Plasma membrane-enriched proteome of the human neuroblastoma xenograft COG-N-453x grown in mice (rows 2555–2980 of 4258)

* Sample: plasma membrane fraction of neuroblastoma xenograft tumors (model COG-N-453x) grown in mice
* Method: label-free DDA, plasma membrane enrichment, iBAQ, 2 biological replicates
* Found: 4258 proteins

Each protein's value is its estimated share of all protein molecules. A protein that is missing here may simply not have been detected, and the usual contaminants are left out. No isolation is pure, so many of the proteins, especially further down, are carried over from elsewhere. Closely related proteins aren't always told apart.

rank,gene,amount (ppm),seen_in,usual_location
2555,GPAA1,12,2/2,endoplasmic reticulum
2556,EHD2,12,2/2,cell membrane and membrane
2557,JAK1,12,2/2,endomembrane system
2558,LUC7L,12,2/2,
2559,RPH3A,12,2/2,cytoplasmic vesicle and secretory vesicle
2560,GK/GK3,12,2/2,mitochondrion and nucleus
2561,FLRT3,12,2/2,cell membrane and presynaptic cell membrane
2562,TMOD3,12,2/2,cytoplasm and cytoskeleton
2563,TMEM237,12,2/2,membrane and cell projection
2564,SGCE,12,2/2,cell membrane and sarcolemma
2565,NOP56,12,2/2,nucleus and nucleolus
2566,DRG1,12,2/2,nucleus and cytoplasm
2567,GLRX,12,1/2,cytoplasm
2568,S100A9,12,1/2,secreted and cytoplasm
2569,TBL1XR1,12,2/2,nucleus
2570,SLC4A7,12,2/2,basolateral cell membrane and apical cell membrane
2571,ZDHHC13,12,2/2,Golgi and cytoplasmic vesicle membrane
2572,FNTA,12,2/2,
2573,NCAM2,12,2/2,cell membrane
2574,MRPS26,12,1/2,mitochondrion
2575,LIG3,12,2/2,mitochondrion and nucleus
2576,TRIM4,12,2/2,cytoplasm
2577,TBC1D20,12,2/2,membrane
2578,VPS26C,12,2/2,endosome
2579,RABGAP1,12,2/2,cytoplasm and cytosol
2580,MRPS22,12,2/2,mitochondrion
2581,PURA,12,2/2,nucleus
2582,SPRED2,12,2/2,cell membrane and cytoplasmic vesicle
2583,ABCA2,12,2/2,endosome membrane and lysosome
2584,GNPAT,12,2/2,peroxisome
2585,BROX,12,2/2,nucleus
2586,ABCA3,12,2/2,endosome and multivesicular body membrane
2587,COPG2,12,2/2,cytoplasm and cytosol
2588,CLNS1A,12,1/2,cytoplasm and cytosol
2589,CBS,12,2/2,cytoplasm and nucleus
2590,RELA,12,2/2,nucleus and cytoplasm
2591,GOLT1B,12,1/2,Golgi
2592,SEC31A,12,2/2,cytoplasm and cytoplasmic vesicle
2593,DAB2,12,2/2,cytoplasm and cytoplasmic vesicle
2594,SNRPD3,12,1/2,cytoplasm and cytosol
2595,VCL,12,2/2,cell membrane and cell junction
2596,TRAM1L1,12,2/2,endoplasmic reticulum
2597,SAR1A,12,1/2,endoplasmic reticulum and Golgi
2598,DHRS1,12,2/2,endoplasmic reticulum
2599,TJP1,12,2/2,cell membrane and cell junction
2600,HAGH,12,2/2,mitochondrion and cytoplasm
2601,FAM234B,12,2/2,membrane and Golgi
2602,RGMB,12,1/2,cell membrane and membrane raft
2603,CNEP1R1,12,1/2,nucleus and cytoplasm
2604,LARP1,12,2/2,cytoplasm and cytoplasmic granule
2605,TSPAN2,12,2/2,membrane
2606,SLC35F2,12,2/2,membrane
2607,SMC4,12,2/2,nucleus and cytoplasm
2608,PPFIBP1,12,2/2,cytoplasm and cell cortex
2609,SNRPA1,12,1/2,nucleus
2610,LUC7L3,12,2/2,nucleus
2611,SEC24C,11,2/2,cytoplasmic vesicle and copii-coated vesicle membrane
2612,MPO,11,2/2,lysosome
2613,CCDC88A,11,2/2,cell membrane and cytoplasm
2614,DDX18,11,2/2,nucleus and nucleolus
2615,CD163,11,1/2,secreted and cell membrane
2616,SMC1A,11,2/2,nucleus and chromosome
2617,CBARP,11,2/2,cytoplasmic vesicle and secretory vesicle
2618,NRM,11,2/2,nucleus
2619,FABP3,11,1/2,cytoplasm
2620,ANO8,11,2/2,cell membrane
2621,NDUFV3,11,1/2,mitochondrion
2622,LRRC15,11,2/2,cell membrane
2623,MSH2,11,2/2,nucleus and chromosome
2624,OAT,11,2/2,mitochondrion
2625,THOC3,11,2/2,nucleus
2626,MRPS27,11,2/2,cytoplasm and mitochondrion
2627,IFT25,11,1/2,cell projection and cilium
2628,NELFB,11,2/2,nucleus
2629,IDH3G,11,2/2,mitochondrion
2630,PPIL1,11,1/2,nucleus
2631,GCDH,11,2/2,mitochondrion
2632,TMEM94,11,2/2,endoplasmic reticulum
2633,TRIM13,11,2/2,endoplasmic reticulum
2634,MSI2,11,2/2,cytoplasm
2635,NCBP2,11,1/2,nucleus and cytoplasm
2636,SYT2,11,1/2,cytoplasmic vesicle and secretory vesicle
2637,PGP,11,2/2,
2638,SH2D3C,11,2/2,cytoplasm and cell membrane
2639,NDRG2,11,1/2,cytoplasm and perinuclear region
2640,GTPBP1,11,2/2,cytoplasm
2641,NOL3,11,1/2,nucleus and nucleolus
2642,GMPR2,11,2/2,
2643,POLG2,11,2/2,mitochondrion
2644,PRPSAP2,11,2/2,
2645,SOAT1,11,2/2,endoplasmic reticulum
2646,TRIM59,11,2/2,endoplasmic reticulum
2647,SLC2A8,11,2/2,cell membrane and cytoplasmic vesicle membrane
2648,LPCAT4,11,2/2,endoplasmic reticulum
2649,KIAA2013,11,2/2,membrane
2650,PHYHIPL,11,1/2,
2651,KDELR2,11,2/2,endoplasmic reticulum and Golgi
2652,ARMC6,11,2/2,
2653,INA,11,2/2,
2654,MFN1,11,2/2,mitochondrion and cytoplasm
2655,PCK2,11,2/2,mitochondrion
2656,ARL6IP6,11,1/2,nucleus
2657,DNAJB4,11,1/2,cytoplasm and cell membrane
2658,NECTIN3,11,2/2,cell membrane and postsynaptic cell membrane
2659,PPFIA1,11,2/2,cytoplasm and cell cortex
2660,ARIH1,11,2/2,cytoplasm and nucleus
2661,SAAL1,11,2/2,nucleus
2662,SUB1,11,1/2,nucleus
2663,CCDC85C,11,2/2,cell junction and tight junction
2664,LIMA1,11,2/2,cytoplasm and cell junction
2665,ASRGL1,11,2/2,cytoplasm
2666,GPR108,11,2/2,Golgi
2667,POU2F2,11,1/2,cytoplasm and nucleus
2668,LSM12,11,2/2,cytoplasm
2669,ATXN7L3B,11,1/2,cytoplasm
2670,PPEF1,11,2/2,
2671,CERT1,11,1/2,cytoplasm and Golgi
2672,NPC1,11,2/2,late endosome membrane and lysosome
2673,MPC2,11,2/2,mitochondrion
2674,PLAA,11,2/2,nucleus and cytoplasm
2675,PTPRS,11,2/2,cell membrane and cell projection
2676,ELP1,11,2/2,cytoplasm and nucleus
2677,STRN,11,2/2,cytoplasm and membrane
2678,AGPAT4,11,2/2,endoplasmic reticulum
2679,UBA3,11,2/2,
2680,AAR2,10,2/2,
2681,SF3B4,10,2/2,nucleus
2682,CTBP2,10,2/2,nucleus and synapse
2683,ZDHHC18,10,2/2,Golgi
2684,PGS1,10,2/2,mitochondrion
2685,ARV1,10,2/2,endoplasmic reticulum
2686,ITGA5,10,2/2,cell membrane and cell junction
2687,BLVRB,10,1/2,cytoplasm
2688,PDS5B,10,2/2,nucleus
2689,SLC9A1,10,2/2,cell membrane and basolateral cell membrane
2690,TP53RK,10,2/2,cytoplasm and nucleus
2691,TUBGCP3,10,2/2,cytoplasm and cytoskeleton
2692,NUBP1,10,2/2,cytoplasm and nucleus
2693,SLTM,10,1/2,nucleus
2694,ANXA3,10,2/2,
2695,BMPR2,10,1/2,cell membrane
2696,TCOF1,10,2/2,nucleus and nucleolus
2697,SLC12A7,10,2/2,cell membrane
2698,RANBP3,10,2/2,cytoplasm and nucleus
2699,CELSR2,10,2/2,cell membrane
2700,RHOBTB3,10,2/2,Golgi
2701,BNIP3L,10,2/2,nucleus and endoplasmic reticulum
2702,PPP1R9B,10,2/2,cytoplasm and cytoskeleton
2703,MRI1,10,1/2,nucleus and cytoplasm
2704,CLASP1,10,2/2,cytoplasm and cytoskeleton
2705,TMEM181,10,2/2,membrane
2706,MRPL39,10,1/2,mitochondrion
2707,APRT,10,2/2,cytoplasm
2708,TBC1D10B,10,2/2,cytoplasm and cell membrane
2709,CD177,10,1/2,cell membrane and membrane raft
2710,CACNB1,10,2/2,cell membrane and sarcolemma
2711,DNAJA3,10,1/2,mitochondrion and cytoplasm
2712,TTYH3,10,2/2,cell membrane
2713,GOT2,9.9,2/2,mitochondrion and cell membrane
2714,TRAPPC2L,9.9,2/2,cytoplasm and perinuclear region
2715,MPP3,9.9,2/2,cell membrane and apical cell membrane
2716,SVOP,9.9,2/2,cytoplasmic vesicle and secretory vesicle
2717,HIBADH,9.9,2/2,mitochondrion
2718,MAGEA10,9.9,2/2,nucleus
2719,MRPL21,9.8,2/2,mitochondrion
2720,CLCN5,9.8,2/2,Golgi and endosome membrane
2721,SPG21,9.8,2/2,cytoplasm and cytosol
2722,TMEM214,9.8,2/2,endoplasmic reticulum
2723,TBCC,9.8,2/2,cytoplasm
2724,GCLM,9.8,1/2,
2725,CTSA,9.8,2/2,lysosome
2726,PACSIN2,9.8,2/2,cytoplasm and cytoskeleton
2727,RAD23A,9.7,1/2,nucleus
2728,CACNG4,9.7,1/2,cell membrane
2729,TMTC3,9.7,2/2,membrane and endoplasmic reticulum
2730,ANO10,9.7,2/2,cell membrane
2731,NPLOC4,9.7,2/2,cytoplasm and cytosol
2732,TMTC4,9.7,2/2,membrane and endoplasmic reticulum
2733,PEX11B,9.7,2/2,peroxisome
2734,MYH14,9.6,2/2,
2735,CPNE8,9.6,2/2,
2736,NUCKS1,9.6,2/2,nucleus and chromosome
2737,STAT3,9.6,2/2,cytoplasm and nucleus
2738,TYW1,9.6,2/2,
2739,DIPK2A,9.6,2/2,cytoplasmic vesicle and copi-coated vesicle
2740,TPRA1,9.6,1/2,membrane
2741,SLC18A3,9.6,2/2,cytoplasmic vesicle and secretory vesicle
2742,FBL,9.6,2/2,nucleus and nucleolus
2743,LGALS8,9.6,2/2,cytoplasmic vesicle and cytoplasm
2744,SRSF11,9.5,2/2,nucleus
2745,LYAR,9.5,2/2,nucleus and nucleolus
2746,INSR,9.5,2/2,cell membrane and late endosome
2747,S1PR2,9.5,2/2,cell membrane
2748,LCMT1,9.5,2/2,
2749,ARL13B,9.5,2/2,cell projection and cilium membrane
2750,FKBP11,9.5,1/2,membrane
2751,NEO1,9.5,2/2,cell membrane
2752,UCK2,9.5,1/2,
2753,SREBF2,9.4,2/2,endoplasmic reticulum and Golgi
2754,GSTM2,9.4,2/2,cytoplasm
2755,COL6A1,9.4,2/2,secreted and extracellular space
2756,DUSP3,9.4,2/2,nucleus and cytoplasm
2757,KDM1A,9.4,2/2,nucleus and chromosome
2758,SRM,9.4,1/2,
2759,RMDN1,9.4,2/2,cytoplasm and cytoskeleton
2760,RMND1,9.4,2/2,mitochondrion
2761,PPP4C,9.3,2/2,cytoplasm and nucleus
2762,MYD88,9.3,2/2,cytoplasm and nucleus
2763,SNF8,9.3,1/2,cytoplasm and endosome membrane
2764,MT1M/MT1X/MT1E/…,9.3,1/2,
2765,ANTXR1,9.3,2/2,cell membrane and cell projection
2766,AMFR,9.3,2/2,endoplasmic reticulum
2767,MLST8,9.3,2/2,lysosome and cytoplasm
2768,TMEM178B,9.3,1/2,membrane
2769,BSCL2,9.3,2/2,endoplasmic reticulum and lipid droplet
2770,SMARCAD1,9.3,2/2,nucleus and chromosome
2771,NIFK,9.3,2/2,nucleus and nucleolus
2772,NCAPH,9.3,2/2,nucleus and cytoplasm
2773,ANXA4,9.2,1/2,zymogen granule membrane
2774,GNS,9.2,2/2,lysosome
2775,OPRM1,9.2,1/2,cell membrane and cell projection
2776,SUN1,9.2,2/2,nucleus
2777,UBLCP1,9.2,2/2,nucleus
2778,TOLLIP,9.2,2/2,cytoplasm and endosome
2779,PMVK,9.2,2/2,cytoplasm and cytosol
2780,HPF1,9.2,2/2,chromosome and nucleus
2781,KIF1A,9.2,2/2,cytoplasm and cytoskeleton
2782,GRIPAP1,9.2,2/2,early endosome membrane and recycling endosome membrane
2783,ARFGAP1,9.2,2/2,cytoplasm and Golgi
2784,RNPS1,9.2,1/2,nucleus and cytoplasm
2785,KXD1,9.1,1/2,lysosome
2786,CLCN4,9.1,2/2,early endosome membrane and late endosome membrane
2787,NUDT5,9.1,1/2,nucleus
2788,RBM3,9.1,1/2,nucleus and cytoplasm
2789,MYO5A,9.1,2/2,
2790,LZTFL1,9.1,1/2,cytoplasm
2791,WDR41,9.1,2/2,cytoplasm
2792,PPP1R2B/PPP1R2,9.1,1/2,
2793,TMEM38A,9.1,2/2,sarcoplasmic reticulum membrane and nucleus
2794,ITGA2,9.1,2/2,membrane
2795,RFC4,9.1,2/2,nucleus
2796,PTPMT1,9.1,2/2,mitochondrion
2797,SCP2,9,1/2,peroxisome and cytoplasm
2798,KALRN,9,2/2,cytoplasm and cytoskeleton
2799,PLCB4,9,2/2,cell membrane
2800,SHMT2,9,2/2,mitochondrion and cytoplasm
2801,ENSA,9,1/2,cytoplasm
2802,DDA1,9,1/2,
2803,UBXN7,9,2/2,nucleus
2804,TMEM41A,9,2/2,membrane
2805,UBE2J1,9,2/2,endoplasmic reticulum
2806,NSUN2,9,2/2,nucleus and nucleolus
2807,ARL3,9,1/2,Golgi and cytoplasm
2808,GJC1,9,1/2,cell membrane and cell junction
2809,RNPEP,8.9,2/2,secreted
2810,APBA2,8.9,2/2,
2811,RANBP6,8.9,2/2,cytoplasm and nucleus
2812,DIAPH1,8.9,2/2,cell membrane and cell projection
2813,SLC8A3,8.9,2/2,cell membrane and perikaryon
2814,HNRNPLL,8.9,2/2,
2815,HSPBP1,8.9,2/2,
2816,GAPVD1,8.9,2/2,membrane and endosome
2817,ATG9A,8.9,2/2,preautophagosomal structure membrane and cytoplasmic vesicle
2818,PFAS,8.9,2/2,cytoplasm
2819,MRPS34,8.9,2/2,mitochondrion
2820,DNMT1,8.9,2/2,nucleus
2821,POLR2H,8.9,1/2,nucleus and nucleolus
2822,ARMC1,8.9,2/2,cytoplasm and mitochondrion
2823,HDAC6,8.8,2/2,cytoplasm and cytoskeleton
2824,CSDE1,8.8,2/2,cytoplasm and stress granule
2825,NEK9,8.8,2/2,cytoplasm and nucleus
2826,MRPL45,8.8,2/2,mitochondrion
2827,SART3,8.8,2/2,nucleus and nucleoplasm
2828,HDLBP,8.8,2/2,cytoplasm and nucleus
2829,USP30,8.7,2/2,mitochondrion
2830,RIMOC1,8.7,1/2,cytoplasm and cytosol
2831,PQBP1,8.6,2/2,nucleus and cytoplasmic granule
2832,PDGFRA,8.6,2/2,cell membrane and cell projection
2833,RRAGB,8.6,1/2,cytoplasm and lysosome
2834,PRKAA1,8.6,2/2,cytoplasm and nucleus
2835,POLD2,8.6,2/2,nucleus
2836,TIMM21,8.6,2/2,mitochondrion
2837,SLC39A1,8.6,2/2,cell membrane and endoplasmic reticulum
2838,ALG10B/ALG10,8.6,2/2,endoplasmic reticulum
2839,CERS1,8.6,2/2,endoplasmic reticulum
2840,PCDH17,8.5,2/2,cell membrane
2841,PM20D2,8.5,1/2,
2842,NUDT3,8.5,2/2,cytoplasm and nucleus
2843,FN3KRP,8.5,1/2,
2844,NUP107,8.5,2/2,nucleus and nuclear pore complex
2845,PLPP3,8.5,2/2,cell membrane and basolateral cell membrane
2846,TMEM168,8.5,2/2,nucleus
2847,ADGRA2,8.5,1/2,cell membrane and cell projection
2848,KLC4,8.4,2/2,cytoplasm and cytoskeleton
2849,PYM1,8.4,2/2,cytoplasm and nucleus
2850,B3GNT2,8.4,2/2,Golgi
2851,WDR48,8.4,2/2,nucleus and cytoplasm
2852,URB2,8.4,1/2,nucleus and nucleolus
2853,PNO1,8.4,1/2,nucleus and nucleolus
2854,NT5E,8.4,2/2,cell membrane
2855,RAVER1,8.4,2/2,nucleus and cytoplasm
2856,ASAP1,8.3,2/2,cytoplasm and membrane
2857,C18orf32,8.3,2/2,endoplasmic reticulum and lipid droplet
2858,DCAF1,8.3,2/2,cytoplasm and nucleus
2859,PKMYT1,8.3,2/2,endoplasmic reticulum and Golgi
2860,AMPD2,8.3,2/2,
2861,DHODH,8.3,2/2,mitochondrion
2862,POLR3D,8.3,2/2,nucleus
2863,VMA12,8.3,1/2,cytoplasmic vesicle and copi-coated vesicle membrane
2864,MRE11,8.3,2/2,nucleus and chromosome
2865,ERAP1,8.3,2/2,endoplasmic reticulum
2866,CCDC28B,8.3,1/2,cytoplasm and cytoskeleton
2867,CRABP1,8.2,1/2,cytoplasm
2868,ELAPOR1,8.2,2/2,cell membrane and late endosome membrane
2869,PDXP,8.1,1/2,cytoplasm and cytosol
2870,VCAM1,8.1,2/2,cell membrane and secreted
2871,ZC3HAV1,8.1,2/2,cytoplasm and nucleus
2872,CUL4B,8.1,2/2,cytoplasm and nucleus
2873,GPC4,8.1,2/2,cell membrane and secreted
2874,TBRG4,8.1,2/2,mitochondrion
2875,PRUNE1,8.1,2/2,cytoplasm and nucleus
2876,ECHDC1,8.1,2/2,cytoplasm and cytosol
2877,UPF1,8.1,2/2,cytoplasm and p-body
2878,CREB1,8.1,1/2,nucleus
2879,SF3B1,8.1,2/2,nucleus
2880,ALG6,8.1,1/2,endoplasmic reticulum
2881,TMOD2,8.1,2/2,cytoplasm and cytoskeleton
2882,AKR7A2/AKR7L,8,2/2,mitochondrion and Golgi
2883,LRFN3,8,2/2,cell membrane and cell projection
2884,PIK3IP1,8,1/2,cell membrane
2885,DDR1,8,1/2,cell membrane and secreted
2886,ZCCHC3,8,2/2,cytoplasm
2887,TRA2B,8,2/2,nucleus
2888,GRAMD1A,8,2/2,endoplasmic reticulum and cell membrane
2889,BPNT1,8,1/2,
2890,SGCB,8,2/2,cell membrane and sarcolemma
2891,WDR81,7.9,2/2,early endosome membrane and late endosome membrane
2892,CD36,7.9,1/2,cell membrane and membrane raft
2893,EIF2B5,7.9,2/2,cytoplasm and cytosol
2894,LSG1,7.9,2/2,cytoplasm and endoplasmic reticulum
2895,SLC6A11,7.9,2/2,cell membrane
2896,PEX19,7.9,2/2,cytoplasm and peroxisome
2897,ARPC5L,7.9,1/2,cytoplasm and cytoskeleton
2898,NIPA2,7.9,1/2,cell membrane and early endosome
2899,JPH4,7.9,2/2,cell membrane and endoplasmic reticulum
2900,SMARCE1,7.9,2/2,nucleus
2901,SEC24B,7.8,2/2,cytoplasmic vesicle and copii-coated vesicle membrane
2902,FAM107B,7.8,1/2,
2903,TTC1,7.8,2/2,
2904,GOT1,7.8,2/2,cytoplasm
2905,KCNQ5,7.8,2/2,cell membrane
2906,SGPP1,7.8,1/2,endoplasmic reticulum and cell membrane
2907,MELTF,7.8,2/2,cell membrane
2908,EXOSC5,7.8,1/2,nucleus and nucleolus
2909,THUMPD1,7.8,2/2,
2910,CLASP2,7.8,2/2,cytoplasm and cytoskeleton
2911,FUNDC1,7.7,1/2,mitochondrion
2912,ADAM17,7.7,2/2,cell membrane
2913,RAD50,7.7,2/2,nucleus and chromosome
2914,NELL2,7.7,2/2,secreted
2915,EIF2A,7.7,2/2,
2916,PPM1E,7.7,2/2,nucleus and cytoplasm
2917,STRN4,7.7,2/2,cytoplasm
2918,LETMD1,7.7,2/2,mitochondrion and nucleus
2919,HARS2,7.7,2/2,mitochondrion
2920,POMK,7.7,2/2,endoplasmic reticulum
2921,CPLX2,7.6,1/2,cytoplasm and cytosol
2922,LMBR1,7.6,2/2,membrane
2923,CYRIA,7.6,2/2,membrane
2924,RAB32,7.6,2/2,mitochondrion and cytoplasmic vesicle
2925,C6orf120,7.6,1/2,secreted
2926,GFPT1,7.6,2/2,
2927,ME2,7.6,2/2,mitochondrion
2928,IDH3B,7.6,2/2,mitochondrion
2929,BCS1L,7.6,1/2,mitochondrion
2930,ACTR10,7.6,2/2,cytoplasm and cytoskeleton
2931,TAOK1,7.6,2/2,cytoplasm
2932,AK3,7.6,1/2,mitochondrion
2933,DERA,7.6,2/2,cytoplasm and cytoplasmic granule
2934,CBX5,7.6,1/2,nucleus and chromosome
2935,ASB6,7.5,1/2,cytoplasm
2936,SBDS,7.5,1/2,cytoplasm and nucleus
2937,GEMIN5,7.5,2/2,nucleus and nucleoplasm
2938,PAPOLA,7.5,2/2,cytoplasm and nucleus
2939,SUMO1,7.5,2/2,nucleus and cytoplasm
2940,PCDHB16,7.5,2/2,membrane
2941,ZDHHC7,7.5,1/2,Golgi
2942,ANK3,7.5,2/2,cytoplasm and cytoskeleton
2943,SCARF2,7.5,2/2,membrane
2944,CXCR4,7.4,2/2,cell membrane and cell junction
2945,HDGFL2,7.4,2/2,nucleus and cytoplasm
2946,TMEM87B,7.4,2/2,Golgi
2947,POLR2L,7.4,1/2,nucleus and nucleolus
2948,ROR1,7.4,2/2,membrane and cell projection
2949,PNPT1,7.4,2/2,cytoplasm and mitochondrion
2950,SNX4,7.4,2/2,early endosome membrane
2951,NLN,7.4,1/2,mitochondrion and cytoplasm
2952,SNAP91,7.4,1/2,cell membrane and membrane
2953,MAP1S,7.4,2/2,nucleus and cytoplasm
2954,CEP44,7.3,2/2,cytoplasm and cytoskeleton
2955,SAFB,7.3,2/2,nucleus
2956,RB1CC1,7.3,1/2,nucleus and cytoplasm
2957,KIF11,7.3,1/2,cytoplasm and cytoskeleton
2958,RMC1,7.3,2/2,lysosome and late endosome membrane
2959,FTH1,7.3,1/2,cytoplasm and lysosome
2960,ASTN2,7.3,2/2,membrane and perikaryon
2961,ARRB2,7.3,2/2,cytoplasm and nucleus
2962,CMAS,7.3,1/2,nucleus
2963,MANEAL,7.3,1/2,Golgi
2964,CDC23,7.3,2/2,
2965,STK16,7.3,2/2,cytoplasm and perinuclear region
2966,FTO,7.3,2/2,nucleus and cytoplasm
2967,FNTB,7.2,1/2,
2968,MANEA,7.2,1/2,Golgi
2969,STXBP5L,7.2,2/2,cytoplasm and cell membrane
2970,VMA22,7.2,1/2,endosome and lysosome
2971,GTPBP6,7.2,2/2,
2972,VPS37B,7.2,2/2,late endosome membrane
2973,EXOSC1,7.2,2/2,nucleus and nucleolus
2974,ATG4B,7.2,2/2,cytoplasm and cytosol
2975,PDE12,7.2,2/2,mitochondrion
2976,NELFE,7.2,2/2,nucleus and chromosome
2977,SLC39A7,7.2,1/2,endoplasmic reticulum and Golgi
2978,EPM2AIP1,7.2,2/2,endoplasmic reticulum
2979,METAP2,7.1,1/2,cytoplasm
2980,SEC23B,7.1,2/2,cytoplasmic vesicle and copii-coated vesicle membrane